## PE P-20:0_22:4

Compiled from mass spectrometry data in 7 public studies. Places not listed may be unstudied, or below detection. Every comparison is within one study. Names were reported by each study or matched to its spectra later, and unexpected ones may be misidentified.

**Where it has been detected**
* subcutaneous adipose tissue (Homo sapiens) — 1 study
* visceral adipose tissue (Homo sapiens) — 1 study
* superior frontal grey matter (Homo sapiens) — 1 study
* superior frontal white matter (Homo sapiens) — 1 study
* superior parietal grey matter (Homo sapiens) — 1 study
* superior parietal white matter (Homo sapiens) — 1 study
* dorsolateral prefrontal cortex (Homo sapiens) — 1 study
* ear skin (Mus musculus) — 1 study
* lung airways (Mus musculus) — 1 study
* bone marrow-derived macrophages (Mus musculus) — 1 study
* cultured cells (Trypanosoma brucei brucei) — 1 study